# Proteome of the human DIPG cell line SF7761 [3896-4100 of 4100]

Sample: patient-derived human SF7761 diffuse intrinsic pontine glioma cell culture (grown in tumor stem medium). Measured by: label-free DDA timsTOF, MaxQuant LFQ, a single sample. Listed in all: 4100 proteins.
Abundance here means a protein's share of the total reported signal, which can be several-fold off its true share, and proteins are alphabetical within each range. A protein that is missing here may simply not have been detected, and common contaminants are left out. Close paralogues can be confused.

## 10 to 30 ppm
symbol,accession,protein
ABCC4,O15439,ATP-binding cassette sub-family C member 4
ABL2,P42684,Tyrosine-protein kinase ABL2
ACSL4,O60488,Long-chain-fatty-acid--CoA ligase 4
ADCY2,Q08462,Adenylate cyclase type 2
ADD2,P35612,Beta-adducin
AFAP1L1,Q8TED9,Actin filament-associated protein 1-like 1
AGO1,Q9UL18,Protein argonaute-1
AKAP12,Q02952,A-kinase anchor protein 12
ALG3,Q92685,"Dol-P-Man:Man(5)GlcNAc(2)-PP-Dol alpha-1,3-mannosyltransferase"
ALKBH5,Q6P6C2,RNA demethylase ALKBH5
ANAPC5,Q9UJX4,Anaphase-promoting complex subunit 5
ANKRD52,Q8NB46,Serine/threonine-protein phosphatase 6 regulatory ankyrin repeat subunit C
AP5Z1,O43299,AP-5 complex subunit zeta-1
ATAT1,Q5SQI0,Alpha-tubulin N-acetyltransferase 1
ATG101,Q9BSB4,Autophagy-related protein 101
ATP9A,O75110,Probable phospholipid-transporting ATPase IIA
BAP1,Q92560,Ubiquitin carboxyl-terminal hydrolase BAP1
BAZ1B,Q9UIG0,Tyrosine-protein kinase BAZ1B
BCL9,O00512,B-cell CLL/lymphoma 9 protein
BIN3,Q9NQY0,Bridging integrator 3
BRAT1,Q6PJG6,Integrator complex assembly factor BRAT1
CAMSAP1,Q5T5Y3,Calmodulin-regulated spectrin-associated protein 1
CASP2,P42575,Caspase-2
CCDC43,Q96MW1,Coiled-coil domain-containing protein 43
CHMP1B,Q7LBR1,Charged multivesicular body protein 1b
CIT,O14578,Citron Rho-interacting kinase
COL5A2,P05997,Collagen alpha-2(V) chain
COPS7A,Q9UBW8,COP9 signalosome complex subunit 7a
CPSF4,O95639,Cleavage and polyadenylation specificity factor subunit 4
CSPG5,O95196,Chondroitin sulfate proteoglycan 5
DDI2,Q5TDH0,Protein DDI1 homolog 2
DFFB,O76075,DNA fragmentation factor subunit beta
DNAAF10,Q96MX6,Dynein axonemal assembly factor 10
DYNLL2,Q96FJ2,"Dynein light chain 2, cytoplasmic"
ECT2,Q9H8V3,Protein ECT2
EML3,Q32P44,Echinoderm microtubule-associated protein-like 3
ERCC1,P07992,DNA excision repair protein ERCC-1
FAM91A1,Q658Y4,Protein FAM91A1
GALNT7,Q86SF2,N-acetylgalactosaminyltransferase 7
GHDC,Q8N2G8,GH3 domain-containing protein
GRAMD1A,Q96CP6,Protein Aster-A
HIF1AN,Q9NWT6,Hypoxia-inducible factor 1-alpha inhibitor
HOMER1,Q86YM7,Homer protein homolog 1
HTATSF1,O43719,17S U2 SnRNP complex component HTATSF1
IMPACT,Q9P2X3,Protein IMPACT
INTS9,Q9NV88,Integrator complex subunit 9
IRS2,Q9Y4H2,Insulin receptor substrate 2
ITGA10,O75578,Integrin alpha-10
ITGA4,P13612,Integrin alpha-4
ITPR1,Q14643,"Inositol 1,4,5-trisphosphate-gated calcium channel ITPR1"
KIF3B,O15066,Kinesin-like protein KIF3B
KIRREL1,Q96J84,Kin of IRRE-like protein 1
KMT2D,O14686,Histone-lysine N-methyltransferase 2D
KXD1,Q9BQD3,KxDL motif-containing protein 1
LIMCH1,Q9UPQ0,LIM and calponin homology domains-containing protein 1
LPIN1,Q14693,Phosphatidate phosphatase LPIN1
LSG1,Q9H089,Large subunit GTPase 1 homolog
MAN2A1,Q16706,Alpha-mannosidase 2
MANEA,Q5SRI9,"Glycoprotein endo-alpha-1,2-mannosidase"
MANEAL,Q5VSG8,"Glycoprotein endo-alpha-1,2-mannosidase-like protein"
MBLAC2,Q68D91,Acyl-coenzyme A thioesterase MBLAC2
ME3,Q16798,"NADP-dependent malic enzyme, mitochondrial"
MECR,Q9BV79,"Enoyl-[acyl-carrier-protein] reductase, mitochondrial"
MNAT1,P51948,CDK-activating kinase assembly factor MAT1
MOCS2,O96007,Molybdopterin synthase catalytic subunit
MTSS2,Q765P7,Protein MTSS 2
MYCBP2,O75592,E3 ubiquitin-protein ligase MYCBP2
MYO18A,Q92614,Unconventional myosin-XVIIIa
MYORG,Q6NSJ0,Myogenesis-regulating glycosidase
NBEA,Q8NFP9,Neurobeachin
NCOA6,Q14686,Nuclear receptor coactivator 6
NEDD1,Q8NHV4,Protein NEDD1
NR2F1,P10589,COUP transcription factor 1
NTM,Q9P121,Neurotrimin
NUDT12,Q9BQG2,NAD-capped RNA hydrolase NUDT12
PACS2,Q86VP3,Phosphofurin acidic cluster sorting protein 2
PAX6,P26367,Paired box protein Pax-6
PCM1,Q15154,Pericentriolar material 1 protein
PDE2A,O00408,"cGMP-dependent 3',5'-cyclic phosphodiesterase"
PDPK1/PDPK2P,O15530,3-phosphoinositide-dependent protein kinase 1
PEAK1,Q9H792,Inactive tyrosine-protein kinase PEAK1
PEDS1,A5PLL7,Plasmanylethanolamine desaturase 1
PEX16,Q9Y5Y5,Peroxisomal membrane protein PEX16
PLCB1,Q9NQ66,"1-phosphatidylinositol 4,5-bisphosphate phosphodiesterase beta-1"
PLTP,P55058,Phospholipid transfer protein
PNMA2,Q9UL42,Paraneoplastic antigen Ma2
POLA1,P09884,DNA polymerase alpha catalytic subunit
POLRMT,O00411,"DNA-directed RNA polymerase, mitochondrial"
POU3F2,P20265,"POU domain, class 3, transcription factor 2"
PPFIBP1,Q86W92,Liprin-beta-1
PPIL2,Q13356,RING-type E3 ubiquitin-protein ligase PPIL2
PPP6R1,Q9UPN7,Serine/threonine-protein phosphatase 6 regulatory subunit 1
PROX1,Q92786,Prospero homeobox protein 1
PTBP3,O95758,Polypyrimidine tract-binding protein 3
PUDP,Q08623,Pseudouridine-5'-phosphatase
PUS3,Q9BZE2,tRNA pseudouridine(38/39) synthase
RABEP1,Q15276,Rab GTPase-binding effector protein 1
RBM5,P52756,RNA-binding protein 5
RFC3,P40938,Replication factor C subunit 3
RNF31,Q96EP0,E3 ubiquitin-protein ligase RNF31
RSL1D1,O76021,Ribosomal L1 domain-containing protein 1
RTTN,Q86VV8,Rotatin
SAP30BP,Q9UHR5,SAP30-binding protein
SBF1,O95248,Myotubularin-related protein 5
SESTD1,Q86VW0,SEC14 domain and spectrin repeat-containing protein 1
SFXN4,Q6P4A7,Sideroflexin-4
SH3BP1,Q9Y3L3,SH3 domain-binding protein 1
SLC25A32,Q9H2D1,Solute carrier family 25 member 32
SLC4A10,Q6U841,Sodium-driven chloride bicarbonate exchanger
SLC5A6,Q9Y289,Sodium-dependent multivitamin transporter
SMNDC1,O75940,Survival of motor neuron-related-splicing factor 30
SNAPIN,O95295,SNARE-associated protein Snapin
SPG11,Q96JI7,Spatacsin
SRBD1,Q8N5C6,S1 RNA-binding domain-containing protein 1
SRGAP3,O43295,SLIT-ROBO Rho GTPase-activating protein 3
STAG1,Q8WVM7,Cohesin subunit SA-1
SVIL,O95425,Supervillin
TANC1,Q9C0D5,Protein TANC1
TBC1D24,Q9ULP9,TBC1 domain family member 24
TLN2,Q9Y4G6,Talin-2
TMEM259,Q4ZIN3,Membralin
TNFRSF10B,O14763,Tumor necrosis factor receptor superfamily member 10B
TPPP,O94811,Tubulin polymerization-promoting protein
TRAPPC2B/TRAPPC2,P0DI82,Trafficking protein particle complex subunit 2B
TRAPPC6B,Q86SZ2,Trafficking protein particle complex subunit 6B
TRIM2,Q9C040,Tripartite motif-containing protein 2
TRIM56,Q9BRZ2,E3 ubiquitin-protein ligase TRIM56
TRIP4,Q15650,Activating signal cointegrator 1
TSPAN7,P41732,Tetraspanin-7
TTC13,Q8NBP0,Tetratricopeptide repeat protein 13
TTK,P33981,Dual specificity protein kinase TTK
TYW1,Q9NV66,S-adenosyl-L-methionine-dependent tRNA 4-demethylwyosine synthase TYW1
VGF,O15240,Neurosecretory protein VGF
VIPAS39,Q9H9C1,Spermatogenesis-defective protein 39 homolog
WDR11,Q9BZH6,WD repeat-containing protein 11
XRCC4,Q13426,DNA repair protein XRCC4
XRN1,Q8IZH2,5'-3' exoribonuclease 1
YBX3,P16989,Y-box-binding protein 3
YIPF2,Q9BWQ6,Protein YIPF2
YME1L1,Q96TA2,ATP-dependent zinc metalloprotease YME1L1
YTHDC1,Q96MU7,YTH domain-containing protein 1
ZC3H7A,Q8IWR0,Zinc finger CCCH domain-containing protein 7A
ZC3H7B,Q9UGR2,Zinc finger CCCH domain-containing protein 7B
ZNF207,O43670,BUB3-interacting and GLEBS motif-containing protein ZNF207
ZNF362,Q5T0B9,Zinc finger protein 362
ZNF574,Q6ZN55,Zinc finger protein 574

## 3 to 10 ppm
gene,accession,protein_name
AAR2,Q9Y312,Protein AAR2 homolog
ABCC1,P33527,Multidrug resistance-associated protein 1
ADAM22,Q9P0K1,Disintegrin and metalloproteinase domain-containing protein 22
ALDH1L1,O75891,Cytosolic 10-formyltetrahydrofolate dehydrogenase
ANK3,Q12955,Ankyrin-3
ANKRD50,Q9ULJ7,Ankyrin repeat domain-containing protein 50
APAF1,O14727,Apoptotic protease-activating factor 1
ARHGAP21,Q5T5U3,Rho GTPase-activating protein 21
ARNT,P27540,Aryl hydrocarbon receptor nuclear translocator
BAIAP2,Q9UQB8,BAR/IMD domain-containing adapter protein 2
BAZ1A,Q9NRL2,Bromodomain adjacent to zinc finger domain protein 1A
CALB1,P05937,Calbindin
CHCHD6,Q9BRQ6,MICOS complex subunit MIC25
CLIP1,P30622,CAP-Gly domain-containing linker protein 1
CSNK1G3/CSNK1G2/CSNK1G1,Q9Y6M4,Casein kinase I isoform gamma-3
DALRD3,Q5D0E6,DALR anticodon-binding domain-containing protein 3
DICER1,Q9UPY3,Endoribonuclease Dicer
ERC1,Q8IUD2,ELKS/Rab6-interacting/CAST family member 1
FGD4,Q96M96,"FYVE, RhoGEF and PH domain-containing protein 4"
FMN2,Q9NZ56,Formin-2
GLMN,Q92990,Glomulin
GLYR1,Q49A26,Cytokine-like nuclear factor N-PAC
GRIPAP1,Q4V328,GRIP1-associated protein 1
HERC1,Q15751,Probable E3 ubiquitin-protein ligase HERC1
HLTF,Q14527,Helicase-like transcription factor
ITSN1,Q15811,Intersectin-1
MADD,Q8WXG6,MAP kinase-activating death domain protein
MDK,P21741,Midkine
MGRN1,O60291,E3 ubiquitin-protein ligase MGRN1
MTX3,Q5HYI7,Metaxin-3
NCDN,Q9UBB6,Neurochondrin
NCOA5,Q9HCD5,Nuclear receptor coactivator 5
NT5C2,P49902,Cytosolic purine 5'-nucleotidase
OSBPL3,Q9H4L5,Oxysterol-binding protein-related protein 3
PDK2,Q15119,"[Pyruvate dehydrogenase (acetyl-transferring)] kinase isozyme 2, mitochondrial"
PIGN,O95427,GPI ethanolamine phosphate transferase 1
PREPL,Q4J6C6,Prolyl endopeptidase-like
PRIM1,P49642,DNA primase small subunit
SEC61A2,Q9H9S3,Protein transport protein Sec61 subunit alpha isoform 2
SELENBP1,Q13228,Methanethiol oxidase
SELENON,Q9NZV5,Selenoprotein N
SENP8,Q96LD8,Sentrin-specific protease 8
SH3GLB2,Q9NR46,Endophilin-B2
SLC7A5,Q01650,Large neutral amino acids transporter small subunit 1
SNX30,Q5VWJ9,Sorting nexin-30
TIMM29,Q9BSF4,Mitochondrial import inner membrane translocase subunit Tim29
TJP2,Q9UDY2,Tight junction protein 2
TMEM126B,Q8IUX1,"Complex I assembly factor TMEM126B, mitochondrial"
TOM1L2,Q6ZVM7,TOM1-like protein 2
TPD52,P55327,Tumor protein D52
TRIM3,O75382,Tripartite motif-containing protein 3
TSC1,Q92574,Hamartin
TYRO3,Q06418,Tyrosine-protein kinase receptor TYRO3
UBTF,P17480,Nucleolar transcription factor 1
WDR37,Q9Y2I8,WD repeat-containing protein 37
ZNF146,Q15072,Zinc finger protein OZF
ZNF618,Q5T7W0,Zinc finger protein 618
ZPR1,O75312,Zinc finger protein ZPR1

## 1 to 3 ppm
gene_name,accession,protein_name
STRIP1,Q5VSL9,Striatin-interacting protein 1